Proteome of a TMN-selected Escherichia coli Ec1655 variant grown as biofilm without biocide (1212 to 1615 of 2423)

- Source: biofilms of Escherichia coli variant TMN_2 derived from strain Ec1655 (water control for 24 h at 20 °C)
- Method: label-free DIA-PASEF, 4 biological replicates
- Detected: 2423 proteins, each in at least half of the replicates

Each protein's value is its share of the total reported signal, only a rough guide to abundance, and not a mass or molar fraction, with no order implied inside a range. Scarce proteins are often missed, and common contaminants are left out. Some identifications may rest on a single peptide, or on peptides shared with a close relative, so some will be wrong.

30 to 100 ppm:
- aaeR HTH-type transcriptional activator AaeR [P67662]
- aas Bifunctional protein Aas [P31119]
- aidB Putative acyl-CoA dehydrogenase AidB [P33224]
- alaC Glutamate-pyruvate aminotransferase AlaC [P77434]
- allE (S)-ureidoglycine aminohydrolase [P75713]
- allR HTH-type transcriptional repressor AllR [P0ACN4]
- amiA N-acetylmuramoyl-L-alanine amidase AmiA [P36548]
- ampD 1,6-anhydro-N-acetylmuramyl-L-alanine amidase AmpD [P13016]
- ampH D-alanyl-D-alanine-carboxypeptidase/endopeptidase AmpH [P0AD70]
- amtB Ammonium transporter AmtB [P69681]
- anmK Anhydro-N-acetylmuramic acid kinase [P77570]
- apaH Bis(5'-nucleosyl)-tetraphosphatase [symmetrical] [P05637]
- appA Phytase AppA [P07102]
- araF L-arabinose-binding periplasmic protein [P02924]
- argA Amino-acid acetyltransferase [P0A6C5]
- argB Acetylglutamate kinase [P0A6C8]
- argE Acetylornithine deacetylase [P23908]
- argH Argininosuccinate lyase [P11447]
- aroD 3-dehydroquinate dehydratase [P05194]
- artP Arginine transport ATP-binding protein ArtP [P0AAF6]
- astA Arginine N-succinyltransferase [P0AE37]
- avtA Valine--pyruvate aminotransferase [P09053]
- baeR Transcriptional regulatory protein BaeR [P69228]
- cadA Inducible lysine decarboxylase [P0A9H3]
- cadC Transcriptional activator CadC [P23890]
- cca Multifunctional CCA protein [P06961]
- cdsA Phosphatidate cytidylyltransferase [P0ABG1]
- cheA Chemotaxis protein CheA [P07363]
- citT Citrate/succinate antiporter [P0AE74]
- clpS ATP-dependent Clp protease adapter protein ClpS [P0A8Q6]
- clsA Cardiolipin synthase A [P0A6H8]
- cmoM tRNA 5-carboxymethoxyuridine methyltransferase [P36566]
- coaA Pantothenate kinase [P0A6I3]
- cobB NAD-dependent protein deacylase [P75960]
- copA Copper-exporting P-type ATPase [Q59385]
- cra Catabolite repressor/activator [P0ACP1]
- creA Protein CreA [P0AE91]
- csqR HTH-type transcriptional repressor CsqR [P32144]
- cueO Multicopper oxidase CueO [P36649]
- curA NADPH-dependent curcumin reductase [P76113]
- cutC PF03932 family protein CutC [P67826]
- cyaY Iron-sulfur cluster assembly protein CyaY [P27838]
- cydC Glutathione/L-cysteine transport system ATP-binding/permease protein CydC [P23886]
- cydD Glutathione/L-cysteine transport system ATP-binding/permease protein CydD [P29018]
- cysA Sulfate/thiosulfate import ATP-binding protein CysA [P16676]
- cysD Sulfate adenylyltransferase subunit 2 [P21156]
- cysM Cysteine synthase B [P16703]
- cysN Sulfate adenylyltransferase subunit 1 [P23845]
- cytR HTH-type transcriptional repressor CytR [P0ACN7]
- dam DNA adenine methylase [P0AEE8]
- dauA C4-dicarboxylic acid transporter DauA [P0AFR2]
- dcm DNA-cytosine methyltransferase [P0AED9]
- dctR HTH-type transcriptional regulator DctR [P37195]
- ddpX D-alanyl-D-alanine dipeptidase [P77790]
- dedA Protein DedA [P0ABP6]
- def Peptide deformylase [P0A6K3]
- degS Serine endoprotease DegS [P0AEE3]
- dgcJ Probable diguanylate cyclase DgcJ [P76237]
- dgt Deoxyguanosinetriphosphate triphosphohydrolase [P15723]
- dicA HTH-type transcriptional regulator DicA [P06966]
- dnaB Replicative DNA helicase DnaB [P0ACB0]
- dsbG Thiol:disulfide interchange protein DsbG [P77202]
- dsdA D-serine dehydratase [P00926]
- dusA tRNA-dihydrouridine(20/20a) synthase [P32695]
- eco Ecotin [P23827]
- efeO Iron uptake system component EfeO [P0AB24]
- emtA Endo-type membrane-bound lytic murein transglycosylase A [P0C960]
- envC Murein hydrolase activator EnvC [P37690]
- epmB L-lysine 2,3-aminomutase [P39280]
- eptB Kdo(2)-lipid A phosphoethanolamine 7''-transferase [P37661]
- eptC Phosphoethanolamine transferase EptC [P0CB39]
- exbB Biopolymer transport protein ExbB [P0ABU7]
- exbD Biopolymer transport protein ExbD [P0ABV2]
- exuR Exu regulon transcriptional regulator [P0ACL2]
- fadJ Fatty acid oxidation complex subunit alpha [P77399]
- fadM Long-chain acyl-CoA thioesterase FadM [P77712]
- fdhE Protein FdhE [P13024]
- fdhF Formate dehydrogenase H [P07658]
- fetA Probable iron export ATP-binding protein FetA [P77279]
- fetB Probable iron export permease protein FetB [P77307]
- fhuA Ferrichrome outer membrane transporter/phage receptor [P06971]
- fkpB FKBP-type 16 kDa peptidyl-prolyl cis-trans isomerase [P0AEM0]
- flgE Flagellar hook protein FlgE [P75937]
- flgM Negative regulator of flagellin synthesis [P0AEM4]
- fliA RNA polymerase sigma factor FliA [P0AEM6]
- fliD Flagellar hook-associated protein 2 [P24216]
- fliG Flagellar motor switch protein FliG [P0ABZ1]
- fliL Flagellar protein FliL [P0ABX8]
- fliP Flagellar biosynthetic protein FliP [P0AC05]
- flk Flagellar regulator flk [P15286]
- folC Dihydrofolate synthase/folylpolyglutamate synthase [P08192]
- fpr Flavodoxin/ferredoxin--NADP reductase [P28861]
- frsA Esterase FrsA [P04335]
- ftsK DNA translocase FtsK [P46889]
- ftsP Cell division protein FtsP [P26648]
- fucO Lactaldehyde reductase [P0A9S1]
- fumD Fumarase D [P0ACX5]
- gadB Glutamate decarboxylase beta [P69910]
- galR HTH-type transcriptional regulator GalR [P03024]
- galT Galactose-1-phosphate uridylyltransferase [P09148]
- garD Galactarate dehydratase (L-threo-forming) [P39829]
- garP Probable galactarate/D-glucarate transporter GarP [P0AA80]
- gcvA Glycine cleavage system transcriptional activator [P0A9F6]
- ggaR HTH-type transcriptional regulator GgaR [P0ACM5]
- ghrA Glyoxylate/hydroxypyruvate reductase A [P75913]
- glgX Glycogen debranching enzyme [P15067]
- glnE Bifunctional glutamine synthetase adenylyltransferase/adenylyl-removing enzyme [P30870]
- glnL Sensory histidine kinase/phosphatase NtrB [P0AFB5]
- gloA Lactoylglutathione lyase [P0AC81]
- gltK Glutamate/aspartate import permease protein GltK [P0AER5]
- glxK Glycerate 3-kinase [P77364]
- gntR HTH-type transcriptional regulator GntR [P0ACP5]
- gppA Guanosine-5'-triphosphate,3'-diphosphate pyrophosphatase [P25552]
- gudD Glucarate dehydratase [P0AES2]
- gutQ Arabinose 5-phosphate isomerase GutQ [P17115]
- hcp Hydroxylamine reductase [P75825]
- hcxB Hydroxycarboxylate dehydrogenase B [P30178]
- hda DnaA regulatory inactivator Hda [P69931]
- hemE Uroporphyrinogen decarboxylase [P29680]
- hemG Protoporphyrinogen IX dehydrogenase [quinone] [P0ACB4]
- hemN Oxygen-independent coproporphyrinogen III oxidase [P32131]
- hisB Histidine biosynthesis bifunctional protein HisB [P06987]
- hisF Imidazole glycerol phosphate synthase subunit HisF [P60664]
- hisH Imidazole glycerol phosphate synthase subunit HisH [P60595]
- hpt Hypoxanthine phosphoribosyltransferase [P0A9M2]
- hscB Co-chaperone protein HscB [P0A6L9]
- hsdS Type I restriction enzyme EcoKI specificity subunit [P05719]
- hslJ Heat shock protein HslJ [P52644]
- hybA Hydrogenase-2 operon protein HybA [P0AAJ8]
- hypD Hydrogenase maturation factor HypD [P24192]
- hypE Carbamoyl dehydratase HypE [P24193]
- ibaG Acid stress protein IbaG [P0A9W6]
- ilvA L-threonine dehydratase biosynthetic IlvA [P04968]
- ilvD Dihydroxy-acid dehydratase [P05791]
- insH5 Transposase InsH for insertion sequence element IS5Y [P76071]
- ispD 2-C-methyl-D-erythritol 4-phosphate cytidylyltransferase [Q46893]
- kgtP Alpha-ketoglutarate permease [P0AEX3]
- lapB Lipopolysaccharide assembly protein B [P0AB58]
- letB Lipophilic envelope-spanning tunnel protein B [P76272]
- leuA 2-isopropylmalate synthase [P09151]
- lnt Apolipoprotein N-acyltransferase [P23930]
- lolC Lipoprotein-releasing system transmembrane protein LolC [P0ADC3]
- lptF Lipopolysaccharide export system permease protein LptF [P0AF98]
- lpxP Lipid A biosynthesis palmitoleoyltransferase [P0ACV2]
- lpxT Lipid A 1-diphosphate synthase [P76445]
- lsrA Autoinducer 2 import ATP-binding protein LsrA [P77257]
- mak Fructokinase [P23917]
- malF Maltose/maltodextrin transport system permease protein MalF [P02916]
- malQ 4-alpha-glucanotransferase [P15977]
- malY Protein MalY [P23256]
- matP Macrodomain Ter protein [P0A8N0]
- mcbR HTH-type transcriptional regulator McbR [P76114]
- mdaB NADPH:quinone oxidoreductase MdaB [P0AEY5]
- mdoB Phosphoglycerol transferase I [P39401]
- mdtE Multidrug resistance protein MdtE [P37636]
- menC o-succinylbenzoate synthase [P29208]
- menD 2-succinyl-5-enolpyruvyl-6-hydroxy-3-cyclohexene-1-carboxylate synthase [P17109]
- metB Cystathionine gamma-synthase [P00935]
- metJ Met repressor [P0A8U6]
- mhpR DNA-binding transcriptional activator MhpR [P77569]
- minC Septum site-determining protein MinC [P18196]
- mlaB Intermembrane phospholipid transport system binding protein MlaB [P64602]
- mltA Membrane-bound lytic murein transglycosylase A [P0A935]
- mltB Membrane-bound lytic murein transglycosylase B [P41052]
- mmuM Homocysteine S-methyltransferase [Q47690]
- mntR Transcriptional regulator MntR [P0A9F1]
- moaD Molybdopterin synthase sulfur carrier subunit [P30748]
- moaE Molybdopterin synthase catalytic subunit [P30749]
- mocA Molybdenum cofactor cytidylyltransferase [Q46810]
- moeB Molybdopterin-synthase adenylyltransferase [P12282]
- mprA Transcriptional repressor MprA [P0ACR9]
- mrcA Penicillin-binding protein 1A [P02918]
- mrdA Peptidoglycan D,D-transpeptidase MrdA [P0AD65]
- mscK Mechanosensitive channel MscK [P77338]
- mtfA Mlc titration factor A [P76346]
- mug G/U mismatch-specific DNA glycosylase [P0A9H1]
- mukF Chromosome partition protein MukF [P60293]
- murE UDP-N-acetylmuramoyl-L-alanyl-D-glutamate--2,6-diaminopimelate ligase [P22188]
- murF UDP-N-acetylmuramoyl-tripeptide--D-alanyl-D-alanine ligase [P11880]
- murJ Lipid II flippase MurJ [P0AF16]
- mutM Formamidopyrimidine-DNA glycosylase [P05523]
- mutS DNA mismatch repair protein MutS [P23909]
- nadK NAD kinase [P0A7B3]
- nadR Trifunctional NAD biosynthesis/regulator protein NadR [P27278]
- nanE Putative N-acetylmannosamine-6-phosphate 2-epimerase [P0A761]
- nanQ N-acetylneuraminate anomerase NanQ [P45424]
- napA Periplasmic nitrate reductase [P33937]
- napC Cytochrome c-type protein NapC [P0ABL5]
- narQ Nitrate/nitrite sensor protein NarQ [P27896]
- nikA Nickel-binding periplasmic protein [P33590]
- nlpA Lipoprotein 28 [P04846]
- nrdD Anaerobic ribonucleoside-triphosphate reductase [P28903]
- nth Endonuclease III [P0AB83]
- nudE ADP compounds hydrolase NudE [P45799]
- nudF ADP-ribose pyrophosphatase [Q93K97]
- nudJ Phosphatase NudJ [P0AEI6]
- nuoN NADH-quinone oxidoreductase subunit N [P0AFF0]
- ompT Protease 7 [P09169]
- oppC Oligopeptide transport system permease protein OppC [P0AFH6]
- paaY Phenylacetic acid degradation protein PaaY [P77181]
- pabC Aminodeoxychorismate lyase [P28305]
- patA Putrescine aminotransferase [P42588]
- pdeB Probable cyclic di-GMP phosphodiesterase PdeB [P77473]
- pdeK Probable cyclic di-GMP phosphodiesterase PdeK [P37649]
- pdeN Probable cyclic di-GMP phosphodiesterase PdeN [P76446]
- pdxH Pyridoxine/pyridoxamine 5'-phosphate oxidase [P0AFI7]
- perM Putative permease PerM [P0AFI9]
- pfkB ATP-dependent 6-phosphofructokinase isozyme 2 [P06999]
- phoB Phosphate regulon transcriptional regulatory protein PhoB [P0AFJ5]
- phrB Deoxyribodipyrimidine photo-lyase [P00914]
- pldA Phospholipase A1 [P0A921]
- plsY Probable glycerol-3-phosphate acyltransferase [P60782]
- pncB Nicotinate phosphoribosyltransferase [P18133]
- pncC Nicotinamide-nucleotide amidohydrolase PncC [P0A6G3]
- potB Spermidine/putrescine transport system permease protein PotB [P0AFK4]
- potG Putrescine transport ATP-binding protein PotG [P31134]
- prfA Peptide chain release factor RF1 [P0A7I0]
- prmA Ribosomal protein L11 methyltransferase [P0A8T1]
- prpE Propionate--CoA ligase [P77495]
- pspC Phage shock protein C [P0AFN2]
- pspE Thiosulfate sulfurtransferase PspE [P23857]
- purN Phosphoribosylglycinamide formyltransferase [P08179]
- puuD Gamma-glutamyl-gamma-aminobutyrate hydrolase PuuD [P76038]
- puuE 4-aminobutyrate aminotransferase PuuE [P50457]
- pxpB 5-oxoprolinase subunit B [P0AAV4]
- pxpC 5-oxoprolinase subunit C [P75745]
- queC 7-cyano-7-deazaguanine synthase [P77756]
- queE 7-carboxy-7-deazaguanine synthase [P64554]
- radA DNA repair protein RadA [P24554]
- rarA Replication-associated recombination protein A [P0AAZ4]
- rbsC Ribose import permease protein RbsC [P0AGI1]
- rclA Probable pyridine nucleotide-disulfide oxidoreductase RclA [P77212]
- rcsC Sensor histidine kinase RcsC [P0DMC5]
- recD RecBCD enzyme subunit RecD [P04993]
- recR Recombination protein RecR [P0A7H6]
- rffG dTDP-glucose 4,6-dehydratase 2 [P27830]
- rffH Glucose-1-phosphate thymidylyltransferase 2 [P61887]
- ribA GTP cyclohydrolase-2 [P0A7I7]
- rihA Pyrimidine-specific ribonucleoside hydrolase RihA [P41409]
- rimJ [Ribosomal protein uS5]-alanine N-acetyltransferase [P0A948]
- rlmA 23S rRNA (guanine(745)-N(1))-methyltransferase [P36999]
- rlmB 23S rRNA (guanosine-2'-O-)-methyltransferase RlmB [P63177]
- rlmM Ribosomal RNA large subunit methyltransferase M [P0ADR6]
- rluA Dual-specificity RNA pseudouridine synthase RluA [P0AA37]
- rluF Dual-specificity RNA pseudouridine synthase RluF [P32684]
- rnd Ribonuclease D [P09155]
- rpoN RNA polymerase sigma-54 factor [P24255]
- rpoS RNA polymerase sigma factor RpoS [P13445]
- rseA Anti-sigma-E factor RseA [P0AFX7]
- rsmD Ribosomal RNA small subunit methyltransferase D [P0ADX9]
- rsmF Ribosomal RNA small subunit methyltransferase F [P76273]
- rsmI Ribosomal RNA small subunit methyltransferase I [P67087]
- rssA NTE family protein RssA [P0AFR0]
- rstA Transcriptional regulatory protein RstA [P52108]
- ruvA Holliday junction branch migration complex subunit RuvA [P0A809]
- ruvB Holliday junction branch migration complex subunit RuvB [P0A812]
- sapA Probable ABC transporter periplasmic-binding protein SapA [Q47622]
- sbmA Peptide antibiotic transporter SbmA [P0AFY6]
- scpB Methylmalonyl-CoA decarboxylase [P52045]
- secE Protein translocase subunit SecE [P0AG96]
- selB Selenocysteine-specific elongation factor [P14081]
- slt Soluble lytic murein transglycosylase [P0AGC3]
- speG Spermidine N(1)-acetyltransferase [P0A951]
- srlR Glucitol operon repressor [P15082]
- sufB Iron-sulfur cluster assembly protein SufB [P77522]
- sufS Cysteine desulfurase [P77444]
- tabA Toxin-antitoxin biofilm protein TabA [P0AF96]
- tam Trans-aconitate 2-methyltransferase [P76145]
- tatB Sec-independent protein translocase protein TatB [P69425]
- tatD 3'-5' ssDNA/RNA exonuclease TatD [P27859]
- tdcC Threonine/serine transporter TdcC [P0AAD8]
- tesA Thioesterase 1/protease 1/lysophospholipase L1 [P0ADA1]
- thiL Thiamine-monophosphate kinase [P0AGG0]
- thyA Thymidylate synthase [P0A884]
- tmk Thymidylate kinase [P0A720]
- tolA Tol-Pal system protein TolA [P19934]
- treA Periplasmic trehalase [P13482]
- treB PTS system trehalose-specific EIIBC component [P36672]
- trkA Trk system potassium uptake protein TrkA [P0AGI8]
- trmB tRNA (guanine-N(7)-)-methyltransferase [P0A8I5]
- trmL tRNA (cytidine(34)-2'-O)-methyltransferase [P0AGJ7]
- trpC Tryptophan biosynthesis protein TrpCF [P00909]
- ubiG Ubiquinone biosynthesis O-methyltransferase [P17993]
- ubiH 2-octaprenyl-6-methoxyphenol hydroxylase [P25534]
- ubiI 2-octaprenylphenol hydroxylase [P25535]
- ugd UDP-glucose 6-dehydrogenase [P76373]
- ung Uracil-DNA glycosylase [P12295]
- uppP Undecaprenyl-diphosphatase [P60932]
- uspA Universal stress protein A [P0AED0]
- uvrB UvrABC system protein B [P0A8F8]
- uvrC UvrABC system protein C [P0A8G0]
- uvrD DNA helicase II [P03018]
- uxaB Altronate oxidoreductase [P0A6L7]
- waaA 3-deoxy-D-manno-octulosonic acid transferase [P0AC75]
- waaB Lipopolysaccharide 1,6-galactosyltransferase [P27127]
- waaF Lipopolysaccharide heptosyltransferase 2 [P37692]
- waaG Lipopolysaccharide glucosyltransferase WaaG [P25740]
- waaJ Lipopolysaccharide 1,2-glucosyltransferase [P27129]
- waaU Putative lipopolysaccharide heptosyltransferase 4 [P27242]
- wecA Undecaprenyl-phosphate alpha-N-acetylglucosaminyl 1-phosphate transferase [P0AC78]
- wecB UDP-N-acetylglucosamine 2-epimerase [P27828]
- wecC UDP-N-acetyl-D-mannosamine dehydrogenase [P27829]
- xseB Exodeoxyribonuclease 7 small subunit [P0A8G9]
- yacL UPF0231 protein YacL [P0A8E5]
- yafC Uncharacterized HTH-type transcriptional regulator YafC [P30864]
- yafJ Putative glutamine amidotransferase YafJ [Q47147]
- yafK Putative L,D-transpeptidase YafK [P0AA99]
- yaiI UPF0178 protein YaiI [P0A8D3]
- yaiW Uncharacterized protein YaiW [P77562]
- ybbA Uncharacterized ABC transporter ATP-binding protein YbbA [P0A9T8]
- ybbJ Inner membrane protein YbbJ [P0AAS3]
- ybdR Uncharacterized zinc-type alcohol dehydrogenase-like protein YbdR [P77316]
- ybfA Uncharacterized protein YbfA [P0AAU2]
- ybfF Esterase YbfF [P75736]
- ybgA Uncharacterized protein YbgA [P24252]
- ybhC Putative acyl-CoA thioester hydrolase YbhC [P46130]
- ybhK Putative gluconeogenesis factor [P75767]
- ybiV Sugar phosphatase YbiV [P75792]
- ybiW Probable dehydratase YbiW [P75793]
- ybjD Uncharacterized protein YbjD [P75828]
- ybjI 5-amino-6-(5-phospho-D-ribitylamino)uracil phosphatase YbjI [P75809]
- ybjL Putative transport protein YbjL [P60869]
- ycbB Probable L,D-transpeptidase YcbB [P22525]
- ycbJ Uncharacterized protein YcbJ [P0AB03]
- ycbX Uncharacterized protein YcbX [P75863]
- yccS Inner membrane protein YccS [P75870]
- yceI Protein YceI [P0A8X2]
- ycfH Uncharacterized metal-dependent hydrolase YcfH [P0AFQ7]
- ycfJ Uncharacterized protein YcfJ [P0AB35]
- ycgL Protein YcgL [P0AB43]
- yciA Acyl-CoA thioester hydrolase YciA [P0A8Z0]
- yciH Uncharacterized protein YciH [P08245]
- ycjX Ras-like GTPase YcjX [P76046]
- ydcF Protein YdcF [P34209]
- ydcH Uncharacterized protein YdcH [P0ACW6]
- ydcI Uncharacterized HTH-type transcriptional regulator YdcI [P77171]
- ydcT Uncharacterized ABC transporter ATP-binding protein YdcT [P77795]
- ydeI Uncharacterized protein YdeI [P31130]
- ydfK Cold shock protein YdfK [P76154]
- ydhJ Uncharacterized protein YdhJ [P76185]
- ydhR Putative monooxygenase YdhR [P0ACX3]
- ydhV Uncharacterized oxidoreductase YdhV [P76192]
- ydjF Uncharacterized HTH-type transcriptional regulator YdjF [P77721]
- ydjZ TVP38/TMEM64 family inner membrane protein YdjZ [P76221]
- yeaE Methylglyoxal reductase YeaE [P76234]
- yeaO Uncharacterized protein YeaO [P76243]
- yebE Inner membrane protein YebE [P33218]
- yecM Protein YecM [P52007]
- yedD Uncharacterized lipoprotein YedD [P31063]
- yedI Inner membrane protein YedI [P46125]
- yfaY NMN amidohydrolase-like protein YfaY [P77808]
- yfcD Uncharacterized Nudix hydrolase YfcD [P65556]
- yfcL Uncharacterized protein YfcL [P64540]
- yfdI Uncharacterized protein YfdI [P76507]
- yffB Protein YffB [P24178]
- ygaC Uncharacterized protein YgaC [P0AD53]
- ygeX Diaminopropionate ammonia-lyase [P66899]
- ygfF Uncharacterized oxidoreductase YgfF [P52037]
- ygfM Uncharacterized protein YgfM [P64557]
- yggS Pyridoxal phosphate homeostasis protein [P67080]
- ygiC Putative acid--amine ligase YgiC [P0ADT5]
- ygiS Probable deoxycholate-binding periplasmic protein YgiS [Q46863]
- yhaJ Probable HTH-type transcriptional regulator YhaJ [P67660]
- yhcO Uncharacterized protein YhcO [P64616]
- yhdE dTTP/UTP pyrophosphatase [P25536]
- yhdP Intermembrane phospholipid transporter YhdP [P46474]
- yheS Probable ATP-binding protein YheS [P63389]
- yhgF Protein YhgF [P46837]
- yiaD Probable lipoprotein YiaD [P37665]
- yibH Inner membrane protein YibH [P0AFV0]
- yicN Uncharacterized protein YicN [P0ADL3]
- yidR Uncharacterized protein YidR [P31455]
- yieH 6-phosphogluconate phosphatase [P31467]
- yigA Uncharacterized protein YigA [P23305]
- yigB 5-amino-6-(5-phospho-D-ribitylamino)uracil phosphatase YigB [P0ADP0]
- yigL Pyridoxal phosphate phosphatase YigL [P27848]
- yiiQ Uncharacterized protein YiiQ [P32160]
- yijO Uncharacterized HTH-type transcriptional regulator YijO [P32677]
- yjcE Uncharacterized Na(+)/H(+) exchanger YjcE [P32703]
- yjfP Esterase YjfP [P39298]
- yjgM Uncharacterized N-acetyltransferase YjgM [P39337]
- yjhU Uncharacterized transcriptional regulator YjhU [P39356]
- yjjA Uncharacterized protein YjjA [P18390]
- yjjI Uncharacterized protein YjjI [P37342]
- yjjX Inosine/xanthosine triphosphatase [P39411]
- ymgD Uncharacterized protein YmgD [P0AB46]
- yncE Uncharacterized protein YncE [P76116]
- ynfB UPF0482 protein YnfB [P76170]
- ynfE Putative dimethyl sulfoxide reductase chain YnfE [P77374]
- ynfG Probable anaerobic dimethyl sulfoxide reductase chain YnfG [P0AAJ1]
- ynjB Protein YnjB [P76223]
- yobH Uncharacterized protein YobH [Q2MB16]
- yohF Uncharacterized oxidoreductase YohF [P33368]
- ypfH Esterase YpfH [P76561]
- yqcA Flavodoxin YqcA [P65367]
- yqgE UPF0301 protein YqgE [P0A8W5]
- yqgF Putative pre-16S rRNA nuclease [P0A8I1]
- yqjC Protein YqjC [P42616]
- yqjI Transcriptional regulator YqjI [P64588]
- yrfF Putative membrane protein IgaA homolog [P45800]
- ytfP Gamma-glutamylcyclotransferase family protein YtfP [P0AE48]
- zapE Cell division protein ZapE [P64612]
- zntA Zinc/cadmium/lead-transporting P-type ATPase [P37617]
- zur Zinc uptake regulation protein [P0AC51]